== Proteins in lysosomes immunoisolated from the liver of untreated LysoTag mice (1 to 238 of 1670) ==

LysoTag mice carry an HA-tagged lysosomal membrane protein, so intact lysosomes can be pulled out of a gently homogenized tissue with anti-HA magnetic beads. Here, lysosomes were captured this way from the livers of untreated mice with normal Rab7, a small GTPase that drives late endosome maturation. These animals are the baseline for a study of how lipid nanoparticles carrying mRNA escape the endolysosomal pathway in hepatocytes.

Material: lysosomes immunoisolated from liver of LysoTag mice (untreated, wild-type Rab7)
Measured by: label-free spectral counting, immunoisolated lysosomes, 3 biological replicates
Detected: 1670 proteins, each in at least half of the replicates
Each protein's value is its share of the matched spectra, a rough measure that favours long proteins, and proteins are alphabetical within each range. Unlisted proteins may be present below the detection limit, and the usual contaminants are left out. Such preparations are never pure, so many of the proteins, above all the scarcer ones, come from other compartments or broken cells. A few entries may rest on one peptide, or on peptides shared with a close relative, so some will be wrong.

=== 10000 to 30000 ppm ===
Albumin (Alb) | known location: secreted
Apolipoprotein B-100 (Apob) | known location: cytoplasm and secreted
Prolow-density lipoprotein receptor-related protein 1 (Lrp1) | known location: cell membrane and membrane

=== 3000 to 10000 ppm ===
Peroxisomal acyl-coenzyme A oxidase 1 (Acox1) | known location: peroxisome
Long-chain-fatty-acid--CoA ligase 1 (Acsl1) | known location: mitochondrion and peroxisome
Complement C3 (C3) | known location: secreted and cell surface
Catalase (Cat) | known location: peroxisome
Clathrin heavy chain 1 (Cltc) | known location: cytoplasmic vesicle membrane and membrane
Cathepsin B (Ctsb) | known location: lysosome and melanosome
Cathepsin D (Ctsd) | known location: lysosome and melanosome
Cathepsin Z (Ctsz) | known location: lysosome
DnaJ heat shock protein family (Hsp40) member C13 (Dnajc13)
Peroxisomal bifunctional enzyme (Ehhadh) | known location: peroxisome
Glutamyl aminopeptidase (Enpep) | known location: cell membrane
Bifunctional epoxide hydrolase 2 (Ephx2) | known location: cytoplasm and peroxisome
Fibronectin (Fn1) | known location: secreted and extracellular space
Lysosomal alpha-glucosidase (Gaa) | known location: lysosome
Golgin B1 (Golgb1)
Peroxisomal multifunctional enzyme type 2 (Hsd17b4) | known location: peroxisome
Endoplasmic reticulum chaperone BiP (Hspa5) | known location: endoplasmic reticulum and melanosome
Heat shock cognate 71 kDa protein (Hspa8) | known location: cytoplasm and melanosome
Cation-independent mannose-6-phosphate receptor (Igf2r) | known location: Golgi and endosome membrane
Alpha-mannosidase 2 (Man2a1) | known location: Golgi
Lysosomal alpha-mannosidase (Man2b1) | known location: lysosome
Murinoglobulin-1 (Mug1) | known location: secreted
Alpha-N-acetylgalactosaminidase (Naga) | known location: lysosome
Protein disulfide-isomerase (P4hb) | known location: endoplasmic reticulum and melanosome
Pregnancy zone protein (Pzp) | known location: secreted
Sterol carrier protein 2 (Scp2) | known location: cytoplasm and peroxisome
Serotransferrin (Tf) | known location: secreted

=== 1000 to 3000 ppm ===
Arylacetamide deacetylase (Aadac) | known location: endoplasmic reticulum and microsome membrane
Phospholipid-transporting ATPase ABCA3 (Abca3) | known location: endosome and multivesicular body membrane
ATP-binding cassette sub-family A member 6 (Abca6) | known location: Golgi
Bile salt export pump (Abcb11) | known location: apical cell membrane and recycling endosome membrane
ATP-binding cassette sub-family B member 6 (Abcb6) | known location: cell membrane and mitochondrion
ATP-binding cassette sub-family D member 3 (Abcd3) | known location: peroxisome
3-ketoacyl-CoA thiolase A, peroxisomal (Acaa1a) | known location: peroxisome
3-ketoacyl-CoA thiolase B, peroxisomal (Acaa1b) | known location: peroxisome
3-ketoacyl-CoA thiolase, mitochondrial (Acaa2) | known location: mitochondrion
Acyl-CoA dehydrogenase family member 11 (Acad11) | known location: peroxisome and mitochondrion
Peroxisomal acyl-coenzyme A oxidase 2 (Acox2) | known location: peroxisome
Long-chain-fatty-acid--CoA ligase 5 (Acsl5) | known location: mitochondrion and endoplasmic reticulum
Actin, cytoplasmic 1 (Actb) | known location: cytoplasm and cytoskeleton
N(4)-(beta-N-acetylglucosaminyl)-L-asparaginase (Aga) | known location: lysosome
Adenosylhomocysteinase (Ahcy) | known location: cytoplasm and melanosome
Alpha-2-HS-glycoprotein (Ahsg) | known location: secreted
Aldehyde dehydrogenase 1A1 (Aldh1a1) | known location: cytoplasm and cytosol
Cytosolic 10-formyltetrahydrofolate dehydrogenase (Aldh1l1) | known location: cytoplasm and cytosol
Aldehyde dehydrogenase, mitochondrial (Aldh2) | known location: mitochondrion
Delta-1-pyrroline-5-carboxylate dehydrogenase, mitochondrial (Aldh4a1) | known location: mitochondrion
Fructose-bisphosphate aldolase B (Aldob) | known location: cytoplasm and cytosol
Rabankyrin-5 (Ankfy1) | known location: cytoplasm and endosome membrane
Aminopeptidase N (Anpep) | known location: cell membrane
Annexin A6 (Anxa6) | known location: cytoplasm and melanosome
AP-1 complex subunit beta-1 (Ap1b1) | known location: cytoplasmic vesicle and clathrin-coated vesicle membrane
AP-2 complex subunit alpha-2 (Ap2a2) | known location: cell membrane and membrane
AP-2 complex subunit beta (Ap2b1) | known location: cell membrane and membrane
Apolipoprotein A-I (Apoa1) | known location: secreted
Apolipoprotein E (Apoe) | known location: secreted and extracellular space
Arginase-1 (Arg1) | known location: cytoplasm and cytoplasmic granule
ADP-ribosylation factor-like protein 8B (Arl8b) | known location: late endosome membrane and lysosome
Acid ceramidase (Asah1) | known location: lysosome and secreted
Asialoglycoprotein receptor 1 (Asgr1) | known location: membrane
Argininosuccinate lyase (Asl)
Argininosuccinate synthase (Ass1) | known location: cytoplasm and cytosol
Phospholipid-transporting ATPase 11C (Atp11c) | known location: cell membrane and endoplasmic reticulum
Sodium/potassium-transporting ATPase subunit alpha-1 (Atp1a1) | known location: cell membrane and basolateral cell membrane
ATP synthase F(1) complex subunit alpha, mitochondrial (Atp5f1a) | known location: mitochondrion and cell membrane
ATP synthase F(1) complex catalytic subunit beta, mitochondrial (Atp5f1b) | known location: mitochondrion
V-type proton ATPase catalytic subunit A (Atp6v1a) | known location: cytoplasm and cytosol
V-type proton ATPase subunit B, brain isoform (Atp6v1b2) | known location: apical cell membrane and melanosome
Copper-transporting ATPase 2 (Atp7b) | known location: Golgi and late endosome
Betaine--homocysteine S-methyltransferase 1 (Bhmt) | known location: cytoplasm and cytosol
Complement C4-B (C4b) | known location: secreted and cell surface
Carbonic anhydrase 3 (Ca3) | known location: cytoplasm
Calreticulin (Calr) | known location: endoplasmic reticulum and cytoplasm
CD302 antigen (Cd302) | known location: membrane and cell projection
Carboxylesterase 1D (Ces1d) | known location: endoplasmic reticulum and cytoplasm
Carboxylesterase 1F (Ces1f) | known location: lipid droplet and cytoplasm
Pyrethroid hydrolase Ces2a (Ces2a) | known location: microsome
Carboxylesterase 3A (Ces3a) | known location: endoplasmic reticulum
Complement factor H (Cfh) | known location: secreted
Ceruloplasmin (Cp) | known location: secreted
Carboxypeptidase Q (Cpq) | known location: endoplasmic reticulum and Golgi
Protein CREG1 (Creg1) | known location: secreted
Peroxisomal carnitine O-octanoyltransferase (Crot) | known location: peroxisome
Lysosomal protective protein (Ctsa) | known location: lysosome
Dipeptidyl peptidase 1 (Ctsc) | known location: lysosome
Cathepsin F (Ctsf) | known location: lysosome
Pro-cathepsin H (Ctsh) | known location: lysosome
Procathepsin L (Ctsl) | known location: lysosome and apical cell membrane
NADH-cytochrome b5 reductase 3 (Cyb5r3) | known location: endoplasmic reticulum and mitochondrion
Cytochrome P450 1A2 (Cyp1a2) | known location: endoplasmic reticulum and microsome membrane
Cytochrome P450 2A12 (Cyp2a12) | known location: endoplasmic reticulum and microsome membrane
Cytochrome P450 2C29 (Cyp2c29) | known location: endoplasmic reticulum and microsome membrane
Cytochrome P450 2D26 (Cyp2d26) | known location: endoplasmic reticulum and microsome membrane
Cytochrome P450 2E1 (Cyp2e1) | known location: endoplasmic reticulum and microsome membrane
Cytochrome P450 2F2 (Cyp2f2) | known location: endoplasmic reticulum and microsome membrane
Cytochrome P450 3A11 (Cyp3a11) | known location: endoplasmic reticulum and microsome membrane
Peroxisomal 2,4-dienoyl-CoA reductase [(3E)-enoyl-CoA-producing] (Decr2) | known location: peroxisome
Dimethylglycine dehydrogenase, mitochondrial (Dmgdh) | known location: mitochondrion
DnaJ homolog subfamily A member 1 (Dnaja1) | known location: membrane and cytoplasm
Dipeptidyl peptidase 4 (Dpp4) | known location: secreted and cell membrane
Dipeptidyl peptidase 2 (Dpp7) | known location: lysosome and cytoplasmic vesicle
Cytoplasmic dynein 1 heavy chain 1 (Dync1h1) | known location: cytoplasm and cytoskeleton
Endothelin-converting enzyme 1 (Ece1) | known location: cell membrane
Early endosome antigen 1 (Eea1) | known location: cytoplasm and early endosome membrane
Elongation factor 1-alpha 1 (Eef1a1) | known location: cytoplasm and nucleus
Elongation factor 2 (Eef2) | known location: cytoplasm and nucleus
Epidermal growth factor receptor (Egfr) | known location: cell membrane and endoplasmic reticulum
EH domain-containing protein 3 (Ehd3) | known location: recycling endosome membrane and cell membrane
Alpha-enolase (Eno1) | known location: cytoplasm and cell membrane
Epoxide hydrolase 1 (Ephx1) | known location: microsome membrane and endoplasmic reticulum
Prothrombin (F2)
Fatty acid-binding protein, liver (Fabp1) | known location: cytoplasm
Fatty acid synthase (Fasn) | known location: cytoplasm and melanosome
Fructose-1,6-bisphosphatase 1 (Fbp1)
Fibrinogen alpha chain (Fga) | known location: secreted
Fibrinogen beta chain (Fgb) | known location: secreted
Fibrinogen gamma chain (Fgg) | known location: secreted
Flavin-containing monooxygenase 5 (Fmo5) | known location: microsome membrane and endoplasmic reticulum
Ferritin light chain 1 (Ftl1) | known location: cytoplasm and cytoplasmic vesicle
FYVE and coiled-coil domain-containing protein 1 (Fyco1) | known location: cytoplasmic vesicle and autophagosome
N-acetylgalactosamine-6-sulfatase (Galns) | known location: lysosome
Glyceraldehyde-3-phosphate dehydrogenase (Gapdh) | known location: cytoplasm and cytosol
Lysosomal acid glucosylceramidase (Gba1) | known location: lysosome
Vitamin D-binding protein (Gc) | known location: secreted
Beta-galactosidase (Glb1) | known location: lysosome
Golgi apparatus protein 1 (Glg1) | known location: cell membrane and Golgi
Glutamate dehydrogenase 1, mitochondrial (Glud1) | known location: mitochondrion and endoplasmic reticulum
Guanine nucleotide-binding protein G(i) subunit alpha-2 (Gnai2) | known location: cytoplasm and cytoskeleton
N-acetylglucosamine-6-sulfatase (Gns) | known location: lysosome
Golgin subfamily A member 2 (Golga2) | known location: Golgi and endoplasmic reticulum
Phosphatidylinositol-glycan-specific phospholipase D (Gpld1) | known location: secreted
Glutathione peroxidase 1 (Gpx1) | known location: cytoplasm and mitochondrion
Progranulin (Grn) | known location: secreted and lysosome
Glutathione S-transferase Mu 1 (Gstm1) | known location: cytoplasm
L-gulonolactone oxidase (Gulo) | known location: microsome membrane and endoplasmic reticulum
Beta-glucuronidase (Gusb) | known location: lysosome and endoplasmic reticulum
2-hydroxyacyl-CoA lyase 1 (Hacl1) | known location: peroxisome
Trifunctional enzyme subunit alpha, mitochondrial (Hadha) | known location: mitochondrion
Beta-globin (Hbb-bs)
Beta-hexosaminidase subunit alpha (Hexa) | known location: lysosome
Beta-hexosaminidase subunit beta (Hexb) | known location: lysosome and cytoplasmic vesicle
Hydroxymethylglutaryl-CoA synthase, mitochondrial (Hmgcs2) | known location: mitochondrion
4-hydroxyphenylpyruvate dioxygenase (Hpd) | known location: cytoplasm and endoplasmic reticulum
Hemopexin (Hpx) | known location: secreted
Heat shock protein HSP 90-beta (Hsp90ab1) | known location: cytoplasm and melanosome
Endoplasmin (Hsp90b1) | known location: endoplasmic reticulum and sarcoplasmic reticulum lumen
60 kDa heat shock protein, mitochondrial (Hspd1) | known location: mitochondrion
Hypoxia up-regulated protein 1 (Hyou1) | known location: endoplasmic reticulum
Isocitrate dehydrogenase [NADP] cytoplasmic (Idh1) | known location: cytoplasm and cytosol
Interferon-inducible GTPase 1 (Iigp1) | known location: cytoplasm and nucleus
Interferon inducible GTPase 1C (Iigp1c)
Ras GTPase-activating-like protein IQGAP2 (Iqgap2)
Immunity-related GTPase family M protein 1 (Irgm1) | known location: Golgi and cell membrane
Inter-alpha-trypsin inhibitor heavy chain H2 (Itih2) | known location: secreted
Inter alpha-trypsin inhibitor, heavy chain 4 (Itih4) | known location: secreted
Kininogen-1 (Kng1) | known location: secreted and extracellular space
Lysosome-associated membrane glycoprotein 2 (Lamp2) | known location: lysosome and endosome membrane
Ragulator complex protein LAMTOR1 (Lamtor1) | known location: lysosome and late endosome membrane
Galectin-3-binding protein (Lgals3bp) | known location: secreted and extracellular space
Galectin-9 (Lgals9) | known location: cytoplasm and nucleus
Legumain (Lgmn) | known location: lysosome
Lysosomal acid lipase/cholesteryl ester hydrolase (Lipa) | known location: lysosome
Protein ERGIC-53 (Lman1) | known location: endoplasmic reticulum and Golgi
Leucyl-cystinyl aminopeptidase (Lnpep) | known location: cell membrane and endomembrane system
Mannosyl-oligosaccharide 1,2-alpha-mannosidase IA (Man1a1) | known location: Golgi
Epididymis-specific alpha-mannosidase (Man2b2) | known location: secreted
Beta-mannosidase (Manba) | known location: lysosome
Amine oxidase [flavin-containing] B (Maob) | known location: mitochondrion
S-adenosylmethionine synthase isoform type-1 (Mat1a)
Malate dehydrogenase, mitochondrial (Mdh2) | known location: mitochondrion
Macrophage mannose receptor 1 (Mrc1) | known location: endosome membrane and cell membrane
Moesin (Msn) | known location: cell membrane and cytoplasm
Microsomal triglyceride transfer protein large subunit (Mttp) | known location: endoplasmic reticulum and Golgi
Major urinary protein 10 (Mup10)
Myosin-9 (Myh9) | known location: cytoplasm and cytoskeleton
Alpha-N-acetylglucosaminidase (Naglu)
Alpha-soluble NSF attachment protein (Napa) | known location: cell membrane
Nicastrin (Ncstn) | known location: membrane and cytoplasmic vesicle membrane
NHL repeat-containing protein 3 (Nhlrc3)
NPC intracellular cholesterol transporter 1 (Npc1) | known location: late endosome membrane and lysosome
Vesicle-fusing ATPase (Nsf) | known location: cytoplasm
Nucleobindin-1 (Nucb1) | known location: Golgi and cytoplasm
Pyruvate carboxylase, mitochondrial (Pc) | known location: mitochondrion
Prenylcysteine oxidase 1 (Pcyox1) | known location: lysosome
Protein disulfide-isomerase A3 (Pdia3) | known location: endoplasmic reticulum and melanosome
Protein disulfide-isomerase A4 (Pdia4) | known location: endoplasmic reticulum and melanosome
Protein disulfide-isomerase A6 (Pdia6) | known location: endoplasmic reticulum and cell membrane
Peroxisomal trans-2-enoyl-CoA reductase (Pecr) | known location: peroxisome
Phosphatidylinositol 4-kinase type 2-alpha (Pi4k2a) | known location: Golgi and membrane raft
Phospholipase B-like 1 (Plbd1) | known location: lysosome
Putative phospholipase B-like 2 (Plbd2) | known location: lysosome
Plasminogen (Plg) | known location: secreted
Serum paraoxonase/arylesterase 1 (Pon1) | known location: secreted and extracellular space
NADPH--cytochrome P450 reductase (Por) | known location: endoplasmic reticulum
Lysosomal thioesterase PPT2 (Ppt2) | known location: lysosome
Lysosomal Pro-X carboxypeptidase (Prcp) | known location: lysosome
Prosaposin (Psap) | known location: secreted and lysosome
Ras-related protein Rab-14 (Rab14) | known location: recycling endosome and early endosome membrane
Ras-related protein Rab-1A (Rab1a) | known location: Golgi and endoplasmic reticulum
Ras-related protein Rab-1B (Rab1b) | known location: cytoplasm and membrane
Ras-related protein Rab-7a (Rab7a) | known location: cytoplasmic vesicle and phagosome membrane
Retinol dehydrogenase 7 (Rdh7) | known location: microsome and endoplasmic reticulum
Regucalcin (Rgn) | known location: cytoplasm
Dolichyl-diphosphooligosaccharide--protein glycosyltransferase subunit 2 (Rpn2) | known location: endoplasmic reticulum
Sarcosine dehydrogenase, mitochondrial (Sardh) | known location: mitochondrion
Lysosome membrane protein 2 (Scarb2) | known location: lysosome
Sec1 family domain-containing protein 1 (Scfd1) | known location: cytoplasm and endoplasmic reticulum
Retinoid-inducible serine carboxypeptidase (Scpep1) | known location: secreted
Methanethiol oxidase (Selenbp1) | known location: nucleus and cytoplasm
Alpha-1-antitrypsin 1-1 (Serpina1a) | known location: secreted
Serine protease inhibitor A3K (Serpina3k) | known location: secreted
Antithrombin-III (Serpinc1) | known location: secreted and extracellular space
Sialate O-acetylesterase (Siae) | known location: lysosome and cytoplasm
Long-chain fatty acid transport protein 2 (Slc27a2) | known location: endoplasmic reticulum and peroxisome
Long-chain fatty acid transport protein 5 (Slc27a5) | known location: endoplasmic reticulum and microsome
Cyclic GMP-AMP phosphodiesterase SMPDL3A (Smpdl3a) | known location: secreted
Sorbitol dehydrogenase (Sord) | known location: mitochondrion and cell projection
Stabilin-2 (Stab2) | known location: cytoplasm and cell membrane
Stomatin (Stom) | known location: cell membrane and cytoplasm
Transferrin receptor protein 2 (Tfr2) | known location: cell membrane and cytoplasm
Talin-1 (Tln1) | known location: cell projection and ruffle membrane
Transmembrane 9 superfamily member 2 (Tm9sf2) | known location: endosome membrane and Golgi
Transmembrane 9 superfamily member 4 (Tm9sf4) | known location: membrane and Golgi
Target of Myb1 membrane trafficking protein (Tom1) | known location: cytoplasm and endosome membrane
Tripeptidyl-peptidase 1 (Tpp1) | known location: lysosome and melanosome
Tripeptidyl-peptidase 2 (Tpp2) | known location: cytoplasm and nucleus
Tubulin alpha-1B chain (Tuba1b) | known location: cytoplasm and cytoskeleton
UDP-glucuronosyltransferase 1A1 (Ugt1a1) | known location: endoplasmic reticulum
Uricase (Uox) | known location: peroxisome and mitochondrion
Cytochrome b-c1 complex subunit 2, mitochondrial (Uqcrc2) | known location: mitochondrion
General vesicular transport factor p115 (Uso1) | known location: cytoplasm and cytosol
Transitional endoplasmic reticulum ATPase (Vcp) | known location: cytoplasm and cytosol
Pantetheinase (Vnn1) | known location: cell membrane
Vacuolar protein sorting-associated protein 11 homolog (Vps11) | known location: late endosome membrane and lysosome
Vacuolar protein sorting-associated protein 16 homolog (Vps16) | known location: late endosome membrane and lysosome

Lysosomal hydrolases such as cathepsins D, B and Z, lysosomal alpha-mannosidase, acid alpha-glucosidase and lysosomal acid lipase rank highly, as does the mannose-6-phosphate receptor that delivers them. Peroxisomal enzymes (catalase, Acox1, Ehhadh, Hsd17b4) and plasma proteins (apolipoprotein B-100, albumin, complement C3, transferrin) are also prominent; they may be co-purifying organelles, endocytosed cargo or carryover from the crude homogenate rather than lysosomal residents. Spectral counting also favours very large proteins such as apolipoprotein B-100 and Lrp1.